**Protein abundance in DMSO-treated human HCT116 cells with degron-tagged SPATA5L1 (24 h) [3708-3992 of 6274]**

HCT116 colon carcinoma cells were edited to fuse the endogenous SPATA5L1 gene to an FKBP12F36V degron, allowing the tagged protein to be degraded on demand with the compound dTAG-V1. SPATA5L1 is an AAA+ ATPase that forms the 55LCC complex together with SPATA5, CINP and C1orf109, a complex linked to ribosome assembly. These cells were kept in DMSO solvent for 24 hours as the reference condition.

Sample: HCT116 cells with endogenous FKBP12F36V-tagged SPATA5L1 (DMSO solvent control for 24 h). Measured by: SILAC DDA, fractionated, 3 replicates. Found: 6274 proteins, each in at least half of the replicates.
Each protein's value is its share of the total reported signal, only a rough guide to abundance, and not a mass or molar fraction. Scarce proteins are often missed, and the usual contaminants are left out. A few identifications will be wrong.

Symbol	Protein name	Share (ppm)
PHLDA2	Pleckstrin homology-like domain family A member 2	17
KIAA2013	Uncharacterized protein KIAA2013	17
SPCS3	Signal peptidase complex subunit 3	17
KTI12	Protein KTI12 homolog	17
KIF3B	Kinesin-like protein KIF3B	17
CHD5	Chromodomain-helicase-DNA-binding protein 5	17
GEMIN7	Gem-associated protein 7	17
ARMCX3	Armadillo repeat-containing X-linked protein 3	17
NAA30	N-alpha-acetyltransferase 30	17
SPC24	Kinetochore protein Spc24	17
RFX1	MHC class II regulatory factor RFX1	17
GOLPH3	Golgi phosphoprotein 3	17
MRPL34	Large ribosomal subunit protein bL34m	17
LRRC8E	Volume-regulated anion channel subunit LRRC8E	17
ATG9A	Autophagy-related protein 9A	17
CHD1L	Chromodomain-helicase-DNA-binding protein 1-like	17
BRAP	BRCA1-associated protein	17
TP53RK	EKC/KEOPS complex subunit TP53RK	17
TASOR2	Protein TASOR 2	17
ZNF830	Zinc finger protein 830	17
LGALS7	Galectin-7	17
SKA3	Spindle and kinetochore-associated protein 3	17
NUDT12	NAD-capped RNA hydrolase NUDT12	17
OS9	Protein OS-9	17
SLC25A19	Mitochondrial thiamine pyrophosphate carrier	17
PHC3	Polyhomeotic-like protein 3	17
SLAIN2	SLAIN motif-containing protein 2	17
MFN2	Mitofusin-2	17
GABARAP	Gamma-aminobutyric acid receptor-associated protein	17
SPAG5	Sperm-associated antigen 5	17
EIF2AK4	eIF-2-alpha kinase GCN2	17
PPP6C	Serine/threonine-protein phosphatase 6 catalytic subunit	17
GNE	Bifunctional UDP-N-acetylglucosamine 2-epimerase/N-acetylmannosamine kinase	17
CASC3	Protein CASC3	17
POP4	Ribonuclease P protein subunit p29	17
TTI1	TELO2-interacting protein 1 homolog	17
WDR6	tRNA (34-2'-O)-methyltransferase regulator WDR6	17
SMC5	Structural maintenance of chromosomes protein 5	17
EIF4EBP2	Eukaryotic translation initiation factor 4E-binding protein 2	17
RSRC1	Serine/Arginine-related protein 53	17
SPRY4	Protein sprouty homolog 4	17
CHD2	Chromodomain-helicase-DNA-binding protein 2	17
BCAT2	Branched-chain-amino-acid aminotransferase, mitochondrial	17
CBX4	E3 SUMO-protein ligase CBX4	17
TMED8	Protein TMED8	17
MRPL33	Large ribosomal subunit protein bL33m	17
SCARB2	Lysosome membrane protein 2	17
RABIF	Guanine nucleotide exchange factor MSS4	17
NDUFB8	NADH dehydrogenase [ubiquinone] 1 beta subcomplex subunit 8, mitochondrial	17
CLMN	Calmin	17
GNAI3	Guanine nucleotide-binding protein G(i) subunit alpha-3	17
CYP24A1	1,25-dihydroxyvitamin D(3) 24-hydroxylase, mitochondrial	17
ERF	ETS domain-containing transcription factor ERF	17
CEPT1	Choline/ethanolaminephosphotransferase 1	17
PRXL2B	Prostamide/prostaglandin F synthase	17
MARS2	Methionine--tRNA ligase, mitochondrial	17
STX5	Syntaxin-5	17
P4HA2	Prolyl 4-hydroxylase subunit alpha-2	17
INTS7	Integrator complex subunit 7	17
EXOC3	Exocyst complex component 3	17
JAGN1	Protein jagunal homolog 1	17
NACC1	Nucleus accumbens-associated protein 1	17
ARL8B	ADP-ribosylation factor-like protein 8B	17
CRYL1	Lambda-crystallin homolog	17
CYP2S1	Cytochrome P450 2S1	17
CYB5R2	NADH-cytochrome b5 reductase 2	17
NEURL4	Neuralized-like protein 4	17
FHIP2A	FHF complex subunit HOOK interacting protein 2A	17
FAH	Fumarylacetoacetase	17
WASF1	Actin-binding protein WASF1	17
NSUN4	5-cytosine rRNA methyltransferase NSUN4	17
ARL2BP	ADP-ribosylation factor-like protein 2-binding protein	16
SYNRG	Synergin gamma	16
CNOT7	CCR4-NOT transcription complex subunit 7	16
POP7	Ribonuclease P protein subunit p20	16
CLASP2	CLIP-associating protein 2	16
TAF5	Transcription initiation factor TFIID subunit 5	16
ZFP91	E3 ubiquitin-protein ligase ZFP91	16
CASP6	Caspase-6	16
YIF1B	Protein YIF1B	16
IQGAP3	Ras GTPase-activating-like protein IQGAP3	16
HEMK2	Methyltransferase HEMK2	16
CDK2AP1/CDK2AP2	Cyclin-dependent kinase 2-associated protein 1	16
COQ3	Ubiquinone biosynthesis O-methyltransferase, mitochondrial	16
ELMO3	Engulfment and cell motility protein 3	16
GOLT1B	Vesicle transport protein GOT1B	16
CDC42EP4	Cdc42 effector protein 4	16
MRPS33	Small ribosomal subunit protein mS33	16
ZNF888/ZNF468/ZNF525	Zinc finger protein 888	16
TDP2	Tyrosyl-DNA phosphodiesterase 2	16
CHCHD1	Small ribosomal subunit protein mS37	16
AKT1	RAC-alpha serine/threonine-protein kinase	16
RIOK2	Serine/threonine-protein kinase RIO2	16
ESPL1	Separin	16
ANKRD28	Serine/threonine-protein phosphatase 6 regulatory ankyrin repeat subunit A	16
TRADD	Tumor necrosis factor receptor type 1-associated DEATH domain protein	16
ORC2	Origin recognition complex subunit 2	16
ACTR5	Actin-related protein 5	16
SPINT2	Kunitz-type protease inhibitor 2	16
MED6	Mediator of RNA polymerase II transcription subunit 6	16
STOM	Stomatin	16
RSRC2	Arginine/serine-rich coiled-coil protein 2	16
TMA16	Translation machinery-associated protein 16	16
ZFYVE16	Zinc finger FYVE domain-containing protein 16	16
TRMT2A	tRNA (uracil-5-)-methyltransferase homolog A	16
DLGAP4	Disks large-associated protein 4	16
NME3	Nucleoside diphosphate kinase 3	16
ORC3	Origin recognition complex subunit 3	16
GGPS1	Geranylgeranyl pyrophosphate synthase	16
CDC42BPG	Serine/threonine-protein kinase MRCK gamma	16
CIBAR1	CBY1-interacting BAR domain-containing protein 1	16
HDAC7	Histone deacetylase 7	16
NDE1	Nuclear distribution protein nudE homolog 1	16
SIL1	Nucleotide exchange factor SIL1	16
RELL1	RELT-like protein 1	16
C1orf50	Uncharacterized protein C1orf50	16
CCDC50	Coiled-coil domain-containing protein 50	16
CBLL1	E3 ubiquitin-protein ligase Hakai	16
KIF21A	Kinesin-like protein KIF21A	16
VTI1A	Vesicle transport through interaction with t-SNAREs homolog 1A	16
ASCC1	Activating signal cointegrator 1 complex subunit 1	16
KIF13B	Kinesin-like protein KIF13B	16
ZMYM4	Zinc finger MYM-type protein 4	16
STEAP3	Metalloreductase STEAP3	16
GRK2	Beta-adrenergic receptor kinase 1	16
HDAC8	Histone deacetylase 8	16
GGA3	ADP-ribosylation factor-binding protein GGA3	16
KIF1C	Kinesin-like protein KIF1C	16
TRIM56	E3 ubiquitin-protein ligase TRIM56	16
FAM91A1	Protein FAM91A1	16
MYO5C	Unconventional myosin-Vc	16
CSNK1G3	Casein kinase I isoform gamma-3	16
ETNK1	Ethanolamine kinase 1	16
FAM210A	Protein FAM210A	16
PEX19	Peroxisomal biogenesis factor 19	16
LIAS	Lipoyl synthase, mitochondrial	16
PTPN2	Tyrosine-protein phosphatase non-receptor type 2	16
PDZD8	PDZ domain-containing protein 8	16
GTF2H2	General transcription factor IIH subunit 2	16
PNPLA2	Patatin-like phospholipase domain-containing protein 2	16
CUSTOS	Protein CUSTOS	16
CLPTM1L	Lipid scramblase CLPTM1L	16
GBA1	Lysosomal acid glucosylceramidase	16
VPS45	Vacuolar protein sorting-associated protein 45	16
TNK1	Non-receptor tyrosine-protein kinase TNK1	16
HPS6	BLOC-2 complex member HPS6	16
ACAP2	Arf-GAP with coiled-coil, ANK repeat and PH domain-containing protein 2	16
ESS2	Splicing factor ESS-2 homolog	16
LAMB1	Laminin subunit beta-1	16
NCDN	Neurochondrin	16
MORC2	ATPase MORC2	16
PTP4A2	Protein tyrosine phosphatase type IVA 2	16
RBM45	RNA-binding protein 45	16
UNG	Uracil-DNA glycosylase	15
BABAM2	BRISC and BRCA1-A complex member 2	15
RIMOC1	RAB7A-interacting MON1-CCZ1 complex subunit 1	15
ANAPC2	Anaphase-promoting complex subunit 2	15
GABPB1	GA-binding protein subunit beta-1	15
CERT1	Ceramide transfer protein	15
BCKDK	Branched-chain alpha-ketoacid dehydrogenase kinase	15
ELP5	Elongator complex protein 5	15
MAL2	Protein MAL2	15
FRMD8	FERM domain-containing protein 8	15
FNTB	Protein farnesyltransferase subunit beta	15
TBC1D24	TBC1 domain family member 24	15
APOO	MICOS complex subunit MIC26	15
SFXN4	Sideroflexin-4	15
SAPCD2	Suppressor APC domain-containing protein 2	15
NCS1	Neuronal calcium sensor 1	15
PEX11B	Peroxisomal membrane protein 11B	15
TOM1L2	TOM1-like protein 2	15
OSBPL11	Oxysterol-binding protein-related protein 11	15
SDF2	Stromal cell-derived factor 2	15
NGRN	Neugrin	15
HINT3	Adenosine 5'-monophosphoramidase HINT3	15
STX17	Syntaxin-17	15
SLC4A7	Sodium bicarbonate cotransporter 3	15
STRIP1	Striatin-interacting protein 1	15
VPS16	Vacuolar protein sorting-associated protein 16 homolog	15
GPATCH8	G patch domain-containing protein 8	15
RIOK3	Serine/threonine-protein kinase RIO3	15
CDKN2AIP	CDKN2A-interacting protein	15
TTC27	Tetratricopeptide repeat protein 27	15
CIP2A	Protein CIP2A	15
HGFAC	Hepatocyte growth factor activator serine protease	15
ABR	Active breakpoint cluster region-related protein	15
ABCB10	ATP-binding cassette sub-family B member 10, mitochondrial	15
VTI1B	Vesicle transport through interaction with t-SNAREs homolog 1B	15
TFDP1	Transcription factor Dp-1	15
MBLAC2	Acyl-coenzyme A thioesterase MBLAC2	15
TLN2	Talin-2	15
BLOC1S3	Biogenesis of lysosome-related organelles complex 1 subunit 3	15
SBF1	Myotubularin-related protein 5	15
NSL1	Kinetochore-associated protein NSL1 homolog	15
ARFGEF2	Brefeldin A-inhibited guanine nucleotide-exchange protein 2	15
PLOD3	Multifunctional procollagen lysine hydroxylase and glycosyltransferase LH3	15
NDUFA3	NADH dehydrogenase [ubiquinone] 1 alpha subcomplex subunit 3	15
COA6	Cytochrome c oxidase assembly factor 6 homolog	15
GSTZ1	Maleylacetoacetate isomerase	15
ACBD6	Acyl-CoA-binding domain-containing protein 6	15
MED28	Mediator of RNA polymerase II transcription subunit 28	15
RAP1A	Ras-related protein Rap-1A	15
TRIM24	Transcription intermediary factor 1-alpha	15
TPMT	Thiopurine S-methyltransferase	15
VPS33A	Vacuolar protein sorting-associated protein 33A	15
UQCC1	Ubiquinol-cytochrome c reductase complex assembly factor 1	15
BET1	BET1 homolog	15
POLA2	DNA polymerase alpha subunit B	15
ZNF768	Zinc finger protein 768	15
POLR3D	DNA-directed RNA polymerase III subunit RPC4	15
LSM7	U6 snRNA-associated Sm-like protein LSm7	15
EXOC8	Exocyst complex component 8	15
GDPD1	Lysophospholipase D GDPD1	15
KIF3A	Kinesin-like protein KIF3A	15
HERC2	E3 ubiquitin-protein ligase HERC2	15
MTCL1	Microtubule cross-linking factor 1	15
SLC25A4	ADP/ATP translocase 1	15
CAMK1	Calcium/calmodulin-dependent protein kinase type 1	15
SUOX	Sulfite oxidase, mitochondrial	15
FBXO3	F-box only protein 3	15
TUT7	Terminal uridylyltransferase 7	15
WASL	Actin nucleation-promoting factor WASL	15
ATP6V1D	V-type proton ATPase subunit D	15
DLG5	Disks large homolog 5	15
FUCA1	Tissue alpha-L-fucosidase	15
ADPGK	ADP-dependent glucokinase	15
ITSN2	Intersectin-2	15
SETD1A	Histone-lysine N-methyltransferase SETD1A	15
NDUFAF3	NADH dehydrogenase [ubiquinone] 1 alpha subcomplex assembly factor 3	15
FAM32A	Protein FAM32A	15
CDKN1A	Cyclin-dependent kinase inhibitor 1	15
ANKRD35	Ankyrin repeat domain-containing protein 35	15
AFTPH	Aftiphilin	15
LRRC20	Leucine-rich repeat-containing protein 20	15
MAX	Protein max	15
CCDC32	Coiled-coil domain-containing protein 32	15
MAP2K7	Dual specificity mitogen-activated protein kinase kinase 7	15
TJP3	Tight junction protein ZO-3	15
THOC5	THO complex subunit 5	15
RPP40	Ribonuclease P protein subunit p40	15
C19orf25	UPF0449 protein C19orf25	15
BUD13	BUD13 homolog	15
HACD2	Very-long-chain (3R)-3-hydroxyacyl-CoA dehydratase 2	15
THAP12	52 kDa repressor of the inhibitor of the protein kinase	15
TEX2	Testis-expressed protein 2	14
NDRG2	Protein NDRG2	14
RRAGC/RRAGD	Ras-related GTP-binding protein C	14
PDZD11	PDZ domain-containing protein 11	14
ARK2N	Protein ARK2N	14
ADAT3	Probable inactive tRNA-specific adenosine deaminase-like protein 3	14
GLOD4	Glyoxalase domain-containing protein 4	14
PARS2	Probable proline--tRNA ligase, mitochondrial	14
RAVER2	Ribonucleoprotein PTB-binding 2	14
NAGLU	Alpha-N-acetylglucosaminidase	14
FOXO3	Forkhead box protein O3	14
BOLA3	BolA-like protein 3	14
SIRT6	NAD-dependent protein deacylase sirtuin-6	14
RBM38/RBM24	RNA-binding protein 38	14
LPCAT2	Lysophosphatidylcholine acyltransferase 2	14
SMARCAD1	SWI/SNF-related matrix-associated actin-dependent regulator of chromatin subfamily A containing DEAD/H box 1	14
HIKESHI	Protein Hikeshi	14
MEAF6	Chromatin modification-related protein MEAF6	14
NECAP1	Adaptin ear-binding coat-associated protein 1	14
CNNM3	Metal transporter CNNM3	14
RAB25	Ras-related protein Rab-25	14
TUT1	Speckle targeted PIP5K1A-regulated poly(A) polymerase	14
KDM2A	Lysine-specific demethylase 2A	14
RBBP5	Retinoblastoma-binding protein 5	14
EPS8L1	Epidermal growth factor receptor kinase substrate 8-like protein 1	14
AHDC1	Transcription factor Gibbin	14
ALG2	Alpha-1,3/1,6-mannosyltransferase ALG2	14
RNF31	E3 ubiquitin-protein ligase RNF31	14
SGTB	Small glutamine-rich tetratricopeptide repeat-containing protein beta	14
RABGEF1	Rab5 GDP/GTP exchange factor	14
RP2	Protein XRP2	14
WDR89	WD repeat-containing protein 89	14
COX15	Heme A synthase COX15	14
HAUS6	HAUS augmin-like complex subunit 6	14
PSMG4	Proteasome assembly chaperone 4	14
VPS18	Vacuolar protein sorting-associated protein 18 homolog	14
INTS14	Integrator complex subunit 14	14
SERF2	Small EDRK-rich factor 2	14
POLR3A	DNA-directed RNA polymerase III subunit RPC1	14
CCDC85C	Coiled-coil domain-containing protein 85C	14
HSDL1	Inactive hydroxysteroid dehydrogenase-like protein 1	14